**Deoxycarnitine**

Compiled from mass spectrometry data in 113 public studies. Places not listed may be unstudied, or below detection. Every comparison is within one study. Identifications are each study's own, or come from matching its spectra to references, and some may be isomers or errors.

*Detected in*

- blood plasma (Homo sapiens): 15 studies
- blood serum (Mus musculus): 8 studies
- liver (Mus musculus): 7 studies
- blood plasma (Mus musculus): 6 studies
- feces (Homo sapiens): 5 studies
- heart (Mus musculus): 5 studies
- blood serum (Homo sapiens): 4 studies
- cecal contents (Mus musculus): 4 studies
- urine (Homo sapiens): 3 studies
- lung (Mus musculus): 3 studies
- kidney (Mus musculus): 3 studies
- hippocampus (Rattus norvegicus): 3 studies
- skeletal muscle (Bos taurus): 2 studies
- feces (Mus musculus): 2 studies
- colon contents (Mus musculus): 2 studies
- right ventricle (Rattus norvegicus): 2 studies
- edible part (Allium cepa): 1 study
- edible part (Allium sativum): 1 study
- uterine fluid (Bos taurus): 1 study
- MDCK cells (Canis lupus familiaris): 1 study
- larva (Danio rerio): 1 study
- brain (Danio rerio): 1 study
- eye (Danio rerio): 1 study
- fin (Danio rerio): 1 study
- heart (Danio rerio): 1 study
- intestine (Danio rerio): 1 study
- muscle (Danio rerio): 1 study
- blood serum (Danio rerio): 1 study
- whole body (Drosophila melanogaster): 1 study
- whole body (Drosophila pseudoobscura): 1 study
- whole body (Drosophila sechellia): 1 study
- whole body (Drosophila simulans): 1 study
- PLC cells (Homo sapiens): 1 study
- pancreas (Homo sapiens): 1 study
- scalp (Homo sapiens): 1 study
- AML cell lines (Homo sapiens): 1 study
- prostate (Homo sapiens): 1 study
- breast milk (Homo sapiens): 1 study
- blood serum (Homo sapiens with Plasmodium falciparum): 1 study
- liver (Homo sapiens): 1 study
- HK-2 cells (Homo sapiens): 1 study
- 786-O cells (Homo sapiens): 1 study
- 786-M1A cells (Homo sapiens): 1 study
- 786-M2A cells (Homo sapiens): 1 study
- HOG cells (Homo sapiens): 1 study
- blood (Homo sapiens): 1 study
- fallopian tube epithelial cells (Homo sapiens): 1 study
- ovarian cancer cells (Homo sapiens): 1 study
- amniotic fluid (Homo sapiens): 1 study
- multiple myeloma cells (Homo sapiens): 1 study
- red blood cells (Homo sapiens): 1 study
- cerebrospinal fluid (Homo sapiens): 1 study
- glioblastoma cells (Homo sapiens): 1 study
- HEK293 cells (Homo sapiens): 1 study
- CAR-T cells (Homo sapiens): 1 study
- clear cell renal cell carcinoma (Homo sapiens): 1 study
- kidney (Homo sapiens): 1 study
- hindbrain (Mus musculus): 1 study
- cecal contents (Mus musculus with Clostridioides difficile): 1 study
- blood (Mus musculus): 1 study
- cecal contents (Mus musculus with Bacteroides thetaiotaomicron with Collinsella aerofaciens with Eubacterium rectale with Parabacteroides distasonis with Edwardsiella tarda): 1 study
- cecal contents (Mus musculus with Bacteroides thetaiotaomicron with Collinsella aerofaciens with Eubacterium rectale with Parabacteroides distasonis with Edwardsiella tarda with Clostridium sporogenes): 1 study
- cecal contents (Mus musculus with Citrobacter portucalensis): 1 study
- feces (Mus musculus with Bacteroides thetaiotaomicron with Collinsella aerofaciens with Eubacterium rectale with Parabacteroides distasonis with Edwardsiella tarda): 1 study
- feces (Mus musculus with Bacteroides thetaiotaomicron with Collinsella aerofaciens with Eubacterium rectale with Parabacteroides distasonis with Edwardsiella tarda with Clostridium sporogenes): 1 study
- feces (Mus musculus with Anaerostipes sp.): 1 study
- feces (Mus musculus with Citrobacter portucalensis): 1 study
- blood serum (Mus musculus with Bacteroides thetaiotaomicron with Collinsella aerofaciens with Eubacterium rectale with Parabacteroides distasonis with Edwardsiella tarda): 1 study
- blood serum (Mus musculus with Bacteroides thetaiotaomicron with Collinsella aerofaciens with Eubacterium rectale with Parabacteroides distasonis with Edwardsiella tarda with Clostridium sporogenes): 1 study
- blood serum (Mus musculus with Bacteroides thetaiotaomicron): 1 study
- blood serum (Mus musculus with Clostridium sporogenes): 1 study
- blood serum (Mus musculus with Anaerostipes sp.): 1 study
- blood serum (Mus musculus with Citrobacter portucalensis): 1 study
- urine (Mus musculus): 1 study
- urine (Mus musculus with Bacteroides thetaiotaomicron with Collinsella aerofaciens with Eubacterium rectale with Parabacteroides distasonis with Edwardsiella tarda): 1 study
- urine (Mus musculus with Bacteroides thetaiotaomicron with Collinsella aerofaciens with Eubacterium rectale with Parabacteroides distasonis with Edwardsiella tarda with Clostridium sporogenes): 1 study
- urine (Mus musculus with Bacteroides thetaiotaomicron): 1 study
- urine (Mus musculus with Clostridium sporogenes): 1 study
- urine (Mus musculus with Citrobacter portucalensis): 1 study
- blood plasma (Mus musculus with Plasmodium chabaudi): 1 study
- heart ventricle (Mus musculus): 1 study
- cecum (Mus musculus with Escherichia coli): 1 study
- cecum (Mus musculus): 1 study
- kidney epithelial cells (Mus musculus): 1 study
- mesenchymal stem cells (Mus musculus): 1 study
- spleen B cells (Mus musculus): 1 study
- hypothalamus neurons (Mus musculus): 1 study
- cecal contents (Mus musculus with Eggerthella lenta): 1 study
- large intestine contents (Mus musculus): 1 study
- large intestine contents (Mus musculus with Eggerthella lenta): 1 study
- small intestine contents (Mus musculus): 1 study
- small intestine contents (Mus musculus with Eggerthella lenta): 1 study
- cultured kidney cells (Mus musculus): 1 study
- small intestine (Mus musculus): 1 study
- embryonic liver (Mus musculus): 1 study
- embryonic cerebrospinal fluid (Mus musculus): 1 study
- colon mucosa (Mus musculus): 1 study
- extraocular muscle (Mus musculus): 1 study
- quadriceps muscle (Mus musculus): 1 study
- microglia (Mus musculus): 1 study
- stomach contents (Mus musculus): 1 study
- proximal small intestine contents (Mus musculus): 1 study
- mid small intestine contents (Mus musculus): 1 study
- distal small intestine contents (Mus musculus): 1 study
- brain (Mus musculus): 1 study
- bronchoalveolar lavage fluid (Mus musculus): 1 study
- Pfa1 cells (Mus musculus): 1 study
- lung tumor-derived cell lines (Mus musculus): 1 study
- gastrocnemius muscle (Mus musculus): 1 study
- HY15549 cells (Mus musculus): 1 study
- red blood cells (Mus musculus): 1 study
- small cell lung cancer cells (Mus musculus): 1 study
- T cells (Mus musculus): 1 study
- rumen fluid (Ovis aries): 1 study
- edible part (Phaseolus vulgaris): 1 study
- hypothalamus (Rattus norvegicus): 1 study
- brain (Rattus norvegicus): 1 study
- liver (Rattus norvegicus): 1 study
- blood serum (Rattus norvegicus): 1 study
- blood plasma (Rattus norvegicus): 1 study
- adult female worms (Schistosoma mansoni): 1 study
- flag leaf (Triticum aestivum): 1 study
- tadpole (Xenopus tropicalis): 1 study
- whole tadpole (Xenopus tropicalis): 1 study
- endosperm (Zea mays): 1 study
- stromatolite mat (microbial community): 1 study
- feces (microbial community with Homo sapiens): 1 study

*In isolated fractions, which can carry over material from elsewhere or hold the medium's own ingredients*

- breast milk, fat fraction (Homo sapiens): 1 study
- breast milk, skim fraction (Homo sapiens): 1 study
- CAR-T cells, culture medium (Homo sapiens): 1 study
- heart interstitial fluid, interstitial fluid (Mus musculus): 1 study
- kidney interstitial fluid, interstitial fluid (Mus musculus): 1 study
- liver interstitial fluid, interstitial fluid (Mus musculus): 1 study
- lung interstitial fluid, interstitial fluid (Mus musculus): 1 study
- mesenchymal stem cells, cytosol (Mus musculus): 1 study
- mesenchymal stem cells, mitochondria (Mus musculus): 1 study

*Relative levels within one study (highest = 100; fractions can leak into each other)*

- Mus musculus: lung 100, heart 86, kidney 69, liver 49

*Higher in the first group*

- 30 h after C. difficile challenge vs before challenge — cecal content of cefoperazone-treated adult C57BL/6 mice — 2-fold (n=7)
- five-member bacterial community vs germ-free — cecal contents of adult male Swiss Webster mice — 4.3-fold (n=9)
- six-member bacterial community vs germ-free — cecal contents of adult male Swiss Webster mice — 3.8-fold (n=9)
- conventional microbiota vs germ-free — cecal contents of adult male Swiss Webster mice — 13-fold (n=3)
- Citrobacter portucalensis mono-colonization vs germ-free — cecal contents of adult male Swiss Webster mice — 6.2-fold (n=8)
- six-member bacterial community vs germ-free — feces of adult male Swiss Webster mice — 4.6-fold (n=3)
- conventional microbiota vs germ-free — feces of adult male Swiss Webster mice — 14-fold (n=3)
- Citrobacter portucalensis mono-colonization vs germ-free — feces of adult male Swiss Webster mice — 11-fold (n=8)
- Crohn's disease vs healthy controls — human feces — 3.2-fold (n=27)
- Rev-erbα/β cardiomyocyte knockout vs wild type, both on chow diet — heart ventricle of male mice — 1.9-fold (n=3)
- SNAT2 knockout (no doxycycline) vs SNAT2 re-expressed (doxycycline) — mouse HY15549 iSNAT2 KPC pancreatic cancer cells (endogenous Slc38a2 deleted, dox-inducible human SLC38A2) — 4.1-fold (n=5)
- high-fat diet with 1.5% BHA vs high-fat diet alone — liver of adult male and female C57BL/6J mice — 1.8-fold (n=14)
- 0.05 mM metformin (24 h) vs untreated — human SUM-159 breast cancer cells — 1.8-fold (n=4)
- g6pdi vs DMSO — whole stage 41-43 Xenopus tropicalis tadpoles — 1.8-fold (n=3)

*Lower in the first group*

- STZ plus high-fat diet (STAM) vs control at 7 weeks of age — serum of male C57BL/6 STAM-model mice at 7 weeks of age — 1.8-fold (n=5)
- Bacteroides thetaiotaomicron mono-colonization vs germ-free — cecal contents of adult male Swiss Webster mice — 1.6-fold (n=4)
- Clostridium sporogenes mono-colonization vs germ-free — cecal contents of adult male Swiss Webster mice — 1.7-fold (n=4)
- amoxicillin vs vehicle — luminal contents of the cecum of C57BL/6 mice — 14-fold (n=6)
- amoxicillin vs vehicle — luminal contents of the colon of C57BL/6 mice — 6.7-fold (n=5)
- Bacteroides thetaiotaomicron mono-colonization vs germ-free — feces of adult male Swiss Webster mice — 1.7-fold (n=4)
- Clostridium sporogenes mono-colonization vs germ-free — feces of adult male Swiss Webster mice — 1.6-fold (n=4)
- ndufs2-/- vs wild type — whole 7-day-old zebrafish larvae — 6.1-fold (n=3)
- db/db vs WT, both exposed to room air — lungs of 10-week-old female db/db mice vs lungs of 10-week-old female WT C57BL/6J mice — 2-fold (n=8)
- 20 days vs 8 days after biotin labelling, wild-type biotin-labelled cells — red blood cells of adult male C57BL/6 mice — 2.9-fold (n=4)
- 20 days vs 8 days after biotin labelling, Prdx2 knockout biotin-labelled cells — red blood cells of adult male C57BL/6 mice — 4.2-fold (n=4)
- conventional microbiota vs germ-free — urine of adult male Swiss Webster mice — 1.7-fold (n=3)

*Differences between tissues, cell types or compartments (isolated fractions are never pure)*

- kidney vs heart interstitial fluid — Mus musculus interstitial fluid — 1.6-fold lower (n=8)
- liver vs heart — Mus musculus — 2.1-fold lower (n=8)
- liver vs heart interstitial fluid — Mus musculus interstitial fluid — 2.6-fold lower (n=8)